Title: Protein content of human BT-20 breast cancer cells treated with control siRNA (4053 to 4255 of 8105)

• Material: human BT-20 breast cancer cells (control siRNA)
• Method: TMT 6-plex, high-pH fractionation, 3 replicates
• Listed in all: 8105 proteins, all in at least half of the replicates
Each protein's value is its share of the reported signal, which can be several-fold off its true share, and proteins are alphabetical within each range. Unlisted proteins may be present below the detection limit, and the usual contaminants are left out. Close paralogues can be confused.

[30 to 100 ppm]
gene_name,protein_id,name
ABHD6,Q9BV23,Monoacylglycerol lipase ABHD6
ABL1,P00519,Tyrosine-protein kinase ABL1
ADD3,Q9UEY8,Gamma-adducin
ADSL,P30566,Adenylosuccinate lyase
ALAD,P13716,Delta-aminolevulinic acid dehydratase
AMFR,Q9UKV5,E3 ubiquitin-protein ligase AMFR
ANAPC2,Q9UJX6,Anaphase-promoting complex subunit 2
ANKMY2,Q8IV38,Ankyrin repeat and MYND domain-containing protein 2
ANKRD27,Q96NW4,Ankyrin repeat domain-containing protein 27
APAF1,O14727,Apoptotic protease-activating factor 1
ARHGEF18,Q6ZSZ5,Rho guanine nucleotide exchange factor 18
ATXN10,Q9UBB4,Ataxin-10
BET1,H7C1N3,BET1 homolog
BLTP1,Q2LD37,Bridge-like lipid transfer protein family member 1
BLTP3B,A0JNW5,Bridge-like lipid transfer protein family member 3B
BRD8,Q9H0E9,Bromodomain-containing protein 8
BST2,Q10589,Bone marrow stromal antigen 2
C9orf78,Q9NZ63,Splicing factor C9orf78
CASC3,O15234,Protein CASC3
CASP10,Q92851,Caspase-10
CCDC97,Q96F63,Coiled-coil domain-containing protein 97
CCNK,O75909,Cyclin-K
CD276,Q5ZPR3,CD276 antigen
CD55,P08174,Complement decay-accelerating factor
CD63,P08962,CD63 antigen
CD82,P27701,CD82 antigen
CDK7,P50613,Cyclin-dependent kinase 7
CEP43,O95684,Centrosomal protein 43
CEP55,Q53EZ4,Centrosomal protein of 55 kDa
CERS2,Q96G23,Ceramide synthase 2
CHCHD4,Q8N4Q1,Mitochondrial intermembrane space import and assembly protein 40
CHDH,Q8NE62,"Choline dehydrogenase, mitochondrial"
CLNS1A,P54105,Methylosome subunit pICln
COG8,Q96MW5,Conserved oligomeric Golgi complex subunit 8
COPS8,Q99627,COP9 signalosome complex subunit 8
COQ5,Q5HYK3,"2-methoxy-6-polyprenyl-1,4-benzoquinol methylase, mitochondrial"
COX15,Q7KZN9,Heme A synthase COX15
CPEB4,Q17RY0,Cytoplasmic polyadenylation element-binding protein 4
CRACDL,Q6NV74,CRACD-like protein
CREBBP,Q92793,CREB-binding protein
CRELD1,Q96HD1,Protein disulfide isomerase CRELD1
CRYZL1,O95825,Quinone oxidoreductase-like protein 1
CYB5A,P00167,Cytochrome b5
DCK,P27707,Deoxycytidine kinase
DCTPP1,Q9H773,dCTP pyrophosphatase 1
DPAGT1,Q9H3H5,UDP-N-acetylglucosamine--dolichyl-phosphate N-acetylglucosaminephosphotransferase
DPYSL2,Q16555,Dihydropyrimidinase-related protein 2
DSN1,Q9H410,Kinetochore-associated protein DSN1 homolog
DTD1,Q8TEA8,D-aminoacyl-tRNA deacylase 1
DYNLRB1,B1AKR6,Dynein light chain roadblock-type 1
EIF4E2,O60573,Eukaryotic translation initiation factor 4E type 2
ENG,P17813,Endoglin
ERO1B,Q86YB8,ERO1-like protein beta
ESCO1,Q5FWF5,N-acetyltransferase ESCO1
ESD,P10768,S-formylglutathione hydrolase
ESPL1,Q14674,Separin
EXOSC1,Q9Y3B2,Exosome complex component CSL4
EZH2,Q15910,Histone-lysine N-methyltransferase EZH2
FAM20B,O75063,Glycosaminoglycan xylosylkinase
FASTKD1,Q53R41,"FAST kinase domain-containing protein 1, mitochondrial"
FMN1,Q68DA7,Formin-1
FTH1,P02794,Ferritin heavy chain
GCNT1,Q02742,"Beta-1,3-galactosyl-O-glycosyl-glycoprotein beta-1,6-N-acetylglucosaminyltransferase"
GGA1,Q9UJY5,ADP-ribosylation factor-binding protein GGA1
GLCE,O94923,D-glucuronyl C5-epimerase
GLRX5,Q86SX6,"Glutaredoxin-related protein 5, mitochondrial"
GOLPH3L,Q9H4A5,Golgi phosphoprotein 3-like
GPALPP1,Q8IXQ4,GPALPP motifs-containing protein 1
GPSM2,P81274,G-protein-signaling modulator 2
GRK6,P43250,G protein-coupled receptor kinase 6
HACD1,B0YJ81,Very-long-chain (3R)-3-hydroxyacyl-CoA dehydratase 1
HAX1,O00165,HCLS1-associated protein X-1
HLCS,P50747,Biotin--protein ligase
HMOX1,P09601,Heme oxygenase 1
HZGJ,Q86YQ0,Dynein axonemal assembly factor 10
IDI1,Q13907,Isopentenyl-diphosphate Delta-isomerase 1
IFT74,Q96LB3,Intraflagellar transport protein 74 homolog
IKBKB,O14920,Inhibitor of nuclear factor kappa-B kinase subunit beta
IKBKG,Q9Y6K9,NF-kappa-B essential modulator
IMPA2,O14732,Inositol monophosphatase 2
INPP4A,Q96PE3,Inositol polyphosphate-4-phosphatase type I A
INTS5,Q6P9B9,Integrator complex subunit 5
IRAK1,P51617,Interleukin-1 receptor-associated kinase 1
ITFG1,Q8TB96,T-cell immunomodulatory protein
JADE3,Q92613,Protein Jade-3
JPH2,Q9BR39,Junctophilin-2
KAT8,Q9H7Z6,Histone acetyltransferase KAT8
KATNA1,O75449,Katanin p60 ATPase-containing subunit A1
KATNB1,Q9BVA0,Katanin p80 WD40 repeat-containing subunit B1
KCTD3,Q9Y597,BTB/POZ domain-containing protein KCTD3
KIFC3,Q9BVG8,Kinesin-like protein KIFC3
KIN,O60870,DNA/RNA-binding protein KIN17
KLHDC4,Q8TBB5,Kelch domain-containing protein 4
LANCL1,O43813,Glutathione S-transferase LANCL1
LPGAT1,Q92604,Acyl-CoA:lysophosphatidylglycerol acyltransferase 1
LRATD2,Q96KN1,Protein LRATD2
LRCH4,O75427,Leucine-rich repeat and calponin homology domain-containing protein 4
LRRC8A,Q8IWT6,Volume-regulated anion channel subunit LRRC8A
LRWD1,Q9UFC0,Leucine-rich repeat and WD repeat-containing protein 1
LTBP3,Q9NS15,Latent-transforming growth factor beta-binding protein 3
MACO1,Q8N5G2,Macoilin
MAFG,O15525,Transcription factor MafG
MBTPS1,Q14703,Membrane-bound transcription factor site-1 protease
MCAT,Q8IVS2,"Malonyl-CoA-acyl carrier protein transacylase, mitochondrial"
MED15,Q96RN5,Mediator of RNA polymerase II transcription subunit 15
MGLL,Q99685,Monoglyceride lipase
MICU2,Q8IYU8,"Calcium uptake protein 2, mitochondrial"
MIS12,Q9H081,Protein MIS12 homolog
MKLN1,Q9UL63,Muskelin
MKRN2,Q9H000,E3 ubiquitin-protein ligase makorin-2
MRPS24,Q96EL2,Small ribosomal subunit protein uS3m
MTRR,Q9UBK8,Methionine synthase reductase
MTUS1,Q9ULD2,Microtubule-associated tumor suppressor 1
MUL1,Q969V5,Mitochondrial ubiquitin ligase activator of NFKB 1
MYO19,Q96H55,Unconventional myosin-XIX
NAGA,P17050,Alpha-N-acetylgalactosaminidase
NCBP2,P52298,Nuclear cap-binding protein subunit 2
NCK2,O43639,Cytoplasmic protein NCK2
NDUFB3,O43676,NADH dehydrogenase [ubiquinone] 1 beta subcomplex subunit 3
NDUFB9,E9PF49,NADH dehydrogenase [ubiquinone] 1 beta subcomplex subunit 9
NECAP1,Q8NC96,Adaptin ear-binding coat-associated protein 1
NECTIN4,Q96NY8,Nectin-4
NEPRO,Q6NW34,Nucleolus and neural progenitor protein
NEURL4,Q96JN8,Neuralized-like protein 4
NHSL1,Q5SYE7,NHS-like protein 1
NKAP,Q8N5F7,NF-kappa-B-activating protein
NOA1,Q8NC60,Nitric oxide-associated protein 1
NUDT9,Q9BW91,"ADP-ribose pyrophosphatase, mitochondrial"
OCIAD2,Q56VL3,OCIA domain-containing protein 2
OCLN,Q16625,Occludin
OFD1,O75665,Centriole and centriolar satellite protein OFD1
OPLAH,O14841,5-oxoprolinase
PARG,Q86W56,Poly(ADP-ribose) glycohydrolase
PBK,Q96KB5,Lymphokine-activated killer T-cell-originated protein kinase
PCTP,Q9UKL6,Phosphatidylcholine transfer protein
PDE5A,O76074,"cGMP-specific 3',5'-cyclic phosphodiesterase"
PDE8A,O60658,"High affinity cAMP-specific and IBMX-insensitive 3',5'-cyclic phosphodiesterase 8A"
PIN1,Q13526,Peptidyl-prolyl cis-trans isomerase NIMA-interacting 1
PKMYT1,Q99640,Membrane-associated tyrosine- and threonine-specific cdc2-inhibitory kinase
POLR3B,Q9NW08,DNA-directed RNA polymerase III subunit RPC2
PPP6R1,Q9UPN7,Serine/threonine-protein phosphatase 6 regulatory subunit 1
PRPF39,Q86UA1,Pre-mRNA-processing factor 39
PRPSAP1,Q14558,Phosphoribosyl pyrophosphate synthase-associated protein 1
PTBP3,O95758,Polypyrimidine tract-binding protein 3
PTGES,O14684,Prostaglandin E synthase
PTPN9,P43378,Tyrosine-protein phosphatase non-receptor type 9
PTPRS,Q13332,Receptor-type tyrosine-protein phosphatase S
RAB23,Q9ULC3,Ras-related protein Rab-23
RAB34,Q9BZG1,Ras-related protein Rab-34
RALGAPA2,Q2PPJ7,Ral GTPase-activating protein subunit alpha-2
RANBP9,Q96S59,Ran-binding protein 9
RBM33,Q96EV2,RNA-binding protein 33
RELCH,Q9P260,RAB11-binding protein RELCH
RHOA,P61586,Transforming protein RhoA
RHOBTB3,O94955,Rho-related BTB domain-containing protein 3
RPUSD4,Q96CM3,"Pseudouridylate synthase RPUSD4, mitochondrial"
RRAGC,Q9HB90,Ras-related GTP-binding protein C
SAMD1,Q6SPF0,Sterile alpha motif domain-containing protein 1
SAMD4B,Q5PRF9,Protein Smaug homolog 2
SAP30,O75446,Histone deacetylase complex subunit SAP30
SAP30BP,J3QQJ0,SAP30-binding protein
SGO2,Q562F6,Shugoshin 2
SLC2A3,P11169,"Solute carrier family 2, facilitated glucose transporter member 3"
SLC35A2,P78381,UDP-galactose translocator
SLC38A1,F8VX04,Sodium-coupled neutral amino acid transporter 1
SLC39A14,Q15043,Metal cation symporter ZIP14
SLC9A7,A0A087WXD1,Sodium/hydrogen exchanger 7
SMG9,Q9H0W8,Nonsense-mediated mRNA decay factor SMG9
SNAPIN,O95295,SNARE-associated protein Snapin
SNX13,Q9Y5W8,Sorting nexin-13
SPAG7,O75391,Sperm-associated antigen 7
SPATS2,Q86XZ4,Spermatogenesis-associated serine-rich protein 2
SPOUT1,Q5T280,28S rRNA (uridine-N(3))-methyltransferase
SSX2IP,Q9Y2D8,Afadin- and alpha-actinin-binding protein
STK11IP,Q8N1F8,Serine/threonine-protein kinase 11-interacting protein
STX10,O60499,Syntaxin-10
SUCO,Q9UBS9,SUN domain-containing ossification factor
TAF1,P21675,Transcription initiation factor TFIID subunit 1
TARBP1,Q13395,tRNA (guanosine(18)-2'-O)-methyltransferase TARBP1
TBC1D13,Q9NVG8,TBC1 domain family member 13
TBC1D30,Q9Y2I9,TBC1 domain family member 30
TMA16,H0Y9X1,Translation machinery-associated protein 16
TNRC6B,Q9UPQ9,Trinucleotide repeat-containing gene 6B protein
TRIM32,Q13049,E3 ubiquitin-protein ligase TRIM32
TRPM7,Q96QT4,Transient receptor potential cation channel subfamily M member 7
TUBGCP3,Q96CW5,Gamma-tubulin complex component 3
UBE2S,Q16763,Ubiquitin-conjugating enzyme E2 S
UFC1,Q9Y3C8,Ubiquitin-fold modifier-conjugating enzyme 1
UNG,P13051,Uracil-DNA glycosylase
URGCP,Q8TCY9,Up-regulator of cell proliferation
URI1,O94763,Unconventional prefoldin RPB5 interactor 1
USP16,Q9Y5T5,Ubiquitin carboxyl-terminal hydrolase 16
USP22,Q9UPT9,Ubiquitin carboxyl-terminal hydrolase 22
VPS51,Q9UID3,Vacuolar protein sorting-associated protein 51 homolog
WDR4,P57081,tRNA (guanine-N(7)-)-methyltransferase non-catalytic subunit WDR4
WDR76,Q9H967,WD repeat-containing protein 76
XXYLT1,Q8NBI6,Xyloside xylosyltransferase 1
ZBTB11,O95625,Zinc finger and BTB domain-containing protein 11
ZBTB4,Q9P1Z0,Zinc finger and BTB domain-containing protein 4
ZCCHC9,Q8N567,Zinc finger CCHC domain-containing protein 9
ZFP64,Q9NTW7,Zinc finger protein 64
ZNF330,Q9Y3S2,Zinc finger protein 330
ZNF787,Q6DD87,Zinc finger protein 787